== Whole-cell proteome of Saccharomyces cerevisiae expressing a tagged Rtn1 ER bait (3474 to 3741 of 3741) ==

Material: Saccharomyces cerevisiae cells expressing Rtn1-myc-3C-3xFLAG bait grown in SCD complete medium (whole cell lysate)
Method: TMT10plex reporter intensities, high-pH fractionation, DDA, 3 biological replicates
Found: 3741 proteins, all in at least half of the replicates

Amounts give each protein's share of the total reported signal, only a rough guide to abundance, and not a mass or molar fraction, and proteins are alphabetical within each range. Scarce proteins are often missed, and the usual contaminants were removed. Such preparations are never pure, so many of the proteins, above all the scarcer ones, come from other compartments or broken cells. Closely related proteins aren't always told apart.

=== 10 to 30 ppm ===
AAR2	known location: cytoplasm and nucleus
AFI1	known location: cytoplasm and perinuclear region
AIM19	known location: mitochondrion
AIM23	known location: mitochondrion
AIR2	known location: nucleus
AKR2	known location: membrane
ALG14	known location: endoplasmic reticulum and nucleus
ALG7	known location: endoplasmic reticulum
ALK2
AMN1	known location: cytoplasm and nucleus
ANT1	known location: peroxisome
ANY1	known location: Golgi and late endosome membrane
APC4	known location: cytoplasm and nucleus
APM2	known location: Golgi and early endosome membrane
APN2	known location: nucleus
AQR1	known location: membrane
ARG81	known location: cytoplasm and nucleus
ASH1	known location: nucleus
ATG34	known location: preautophagosomal structure membrane
ATG36	known location: peroxisome
ATG9	known location: preautophagosomal structure membrane and cytoplasmic vesicle membrane
ATX2	known location: Golgi
AVT7	known location: vacuole
AZF1	known location: nucleus and cytoplasm
BCK2
BCS1	known location: mitochondrion
BET2
BMT2	known location: nucleus and nucleolus
CDC45	known location: nucleus
CDC5	known location: cytoplasm and cytoskeleton
CHO1	known location: microsome membrane and endoplasmic reticulum
CIN1
CIN4
COG1	known location: Golgi
CSF1	known location: cell membrane and endoplasmic reticulum
CUE4	known location: cytoplasm and endoplasmic reticulum
DUS4
EAF5	known location: nucleus
ECM5	known location: nucleus
ECM7	known location: membrane
EFM2	known location: cytoplasm
ELM1
EOS1	known location: endoplasmic reticulum
ERD1	known location: endoplasmic reticulum
ERG24	known location: membrane
FAA2	known location: cytoplasm and peroxisome
FAU1	known location: mitochondrion
FCY2	known location: membrane
FEX1	known location: cell membrane
FIN1	known location: nucleus and cytoplasm
FMP30	known location: mitochondrion
FMP45	known location: cell membrane
FOX2	known location: peroxisome
GAA1	known location: endoplasmic reticulum
GAB1	known location: endoplasmic reticulum
GAT1	known location: nucleus
GEP4	known location: mitochondrion
GID8	known location: nucleus and cytoplasm
GLG2	known location: cytoplasm and vacuole
GMH1	known location: Golgi and endoplasmic reticulum
GPC1	known location: membrane
GPI1	known location: membrane
GRC3	known location: nucleus and nucleolus
GWT1	known location: endoplasmic reticulum
HER2	known location: mitochondrion
HIR1	known location: nucleus and chromosome
HMS2	known location: cytoplasm and nucleus
HOB2	known location: cell membrane and endoplasmic reticulum
HOF1	known location: cytoplasm and cytoskeleton
HRT3
HTD2	known location: mitochondrion
HUT1	known location: endoplasmic reticulum
HXT4	known location: cell membrane
HXT5	known location: membrane
HYM1
ICE2	known location: endoplasmic reticulum
ICS2
IDS2
JJJ2	known location: cytoplasm and nucleus
JNM1	known location: cytoplasm and cytoskeleton
KAR1	known location: cytoplasm and cytoskeleton
KCH1	known location: vacuole and cell membrane
KEI1	known location: Golgi
KIP2	known location: cytoplasm and cytoskeleton
LAG1	known location: endoplasmic reticulum
LCD1	known location: cytoplasm and nucleus
LPP1	known location: Golgi
MCM21	known location: nucleus and chromosome
MIG2	known location: nucleus
MKK1
MNT2	known location: Golgi
MRE11	known location: nucleus and chromosome
MRX10	known location: mitochondrion
MSA1
MTC2
MUS81	known location: nucleus
NDE2	known location: mitochondrion
NGL1	known location: mitochondrion
NIS1	known location: bud neck and cytoplasm
NKP1	known location: nucleus and chromosome
NRM1	known location: cytoplasm and nucleus
NSE1	known location: nucleus
OCA4
ORC5	known location: nucleus
ORM2	known location: endoplasmic reticulum
OXR1	known location: mitochondrion
PCP1	known location: mitochondrion
PEX15	known location: peroxisome and endoplasmic reticulum
PEX17	known location: peroxisome
PEX6	known location: cytoplasm and cytosol
PIN2	known location: membrane
PNT1	known location: mitochondrion
POP8	known location: nucleus
PPS1
PPZ1
PRM8	known location: membrane and endoplasmic reticulum
PRP18	known location: nucleus
PRP38	known location: nucleus
PRP45	known location: nucleus
QDR2	known location: cell membrane
RAD4	known location: cytoplasm and nucleus
RAF1
RAM2	known location: cytoplasm
RCR1	known location: endoplasmic reticulum
RCR2	known location: membrane
RDS2	known location: cytoplasm and nucleus
RIM101	known location: cytoplasm and nucleus
RIM15	known location: cytoplasm and nucleus
RIM8
RNH201	known location: cytoplasm and nucleus
RPA14	known location: nucleus and nucleolus
RSF2	known location: nucleus
RTC1	known location: vacuole
RTG3	known location: nucleus
RTP1	known location: cytoplasm
SAF1
SAY1	known location: endoplasmic reticulum
SBE2	known location: Golgi
SDC1	known location: nucleus
SEI1	known location: endoplasmic reticulum
SEN2	known location: nucleus and endomembrane system
SHE1	known location: cytoplasm and cytoskeleton
SIP2	known location: cytoplasm and cell membrane
SLP1	known location: endoplasmic reticulum
SRB8	known location: nucleus
SRN2	known location: cytoplasm and endosome
SSH4	known location: vacuole and endosome membrane
STE11
STE14	known location: endoplasmic reticulum
SUL2	known location: membrane
SUV3	known location: mitochondrion
TDA5	known location: mitochondrion
TDA7	known location: vacuole
TEX1	known location: nucleus
TRS65	known location: cytoplasm and Golgi
TVP18	known location: Golgi
UBP7	known location: cytoplasm
UBP8	known location: nucleus
UFO1
UGA3	known location: nucleus
VBA1	known location: vacuole
VID28	known location: nucleus and cytoplasm
VMA9	known location: vacuole
VPS36	known location: cytoplasm and endosome membrane
VPS38	known location: Golgi and endosome membrane
VPS72	known location: nucleus
WSC4	known location: membrane
YBP2	known location: cytoplasm
YBR220C	known location: membrane
YBR255C-A	known location: membrane
YCR043C
YCR061W	known location: membrane
YDL073W
YDR381C-A	known location: mitochondrion
YDR444W	known location: cytoplasm
YDR461C-A
YER137C
YFR018C
YGK3
YGL114W	known location: membrane
YGL185C
YHL017W	known location: Golgi
YHL018W
YIL055C
YIL067C	known location: vacuole
YIL161W
YKR078W
YLR149C
YLR177W	known location: cytoplasm
YML037C
YMR155W	known location: membrane
YMR31	known location: mitochondrion
YNL095C	known location: membrane
YNL194C	known location: cell membrane
YNR048W	known location: Golgi
YOL107W	known location: Golgi
YOR022C	known location: mitochondrion
YOR097C	known location: membrane
YPC1	known location: endoplasmic reticulum
YPQ2	known location: vacuole
YPR003C	known location: endoplasmic reticulum
YPR098C	known location: mitochondrion

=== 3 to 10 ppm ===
AEP3	known location: mitochondrion
ARF3	known location: Golgi
ATG15	known location: endosome and multivesicular body membrane
BOR1	known location: cell membrane and vacuole
CCZ1	known location: endosome and multivesicular body membrane
CIK1	known location: nucleus and cytoplasm
CSH1	known location: vacuole
DBF4
ELG1	known location: nucleus and chromosome
ENA1	known location: cell membrane
ENV7	known location: vacuole
ERP6	known location: endoplasmic reticulum
ERS1	known location: endosome membrane and vacuole
FAP1	known location: cytoplasm and nucleus
FRE8	known location: membrane
GLD1	known location: Golgi and endosome membrane
GPI11	known location: endoplasmic reticulum
GPI14	known location: endoplasmic reticulum
GPI2	known location: membrane
GPI8	known location: endoplasmic reticulum
GYP8
HSP30	known location: membrane
IFM1	known location: mitochondrion
IWR1	known location: cytoplasm and nucleus
IZH4	known location: endoplasmic reticulum
LCL3	known location: mitochondrion and membrane
MCH1	known location: vacuole
MCH4	known location: membrane
MDM32	known location: mitochondrion
MOB2	known location: nucleus and cytoplasm
MPO1	known location: endoplasmic reticulum
MRPL44	known location: mitochondrion
MRPL49	known location: mitochondrion
NTO1	known location: cytoplasm and nucleus
PET117	known location: mitochondrion
PEX27	known location: peroxisome
PTR3	known location: cell membrane
RGT2	known location: cell membrane
RRG1	known location: mitochondrion
RRN5	known location: nucleus and nucleolus
SNA4	known location: vacuole
SNG1	known location: membrane
SNT309	known location: nucleus
SPC1	known location: endoplasmic reticulum
SPT14	known location: endoplasmic reticulum
SRO77
TAT2	known location: membrane
TUS1
TY1B-MR1	known location: cytoplasm and nucleus
UBP16
UIP3	known location: nucleus and cell membrane
UIP5	known location: nucleus
UPC2	known location: nucleus
YDL012C	known location: cell membrane
YDR090C	known location: cell membrane
YDR338C	known location: membrane
YDR391C	known location: cytoplasm and nucleus
YET2	known location: endoplasmic reticulum
YJL206C	known location: nucleus
YKL133C	known location: membrane
YLR036C	known location: membrane
YLR173W	known location: membrane
YNL058C	known location: vacuole
YOL036W
YOL075C	known location: membrane
YPR071W	known location: endoplasmic reticulum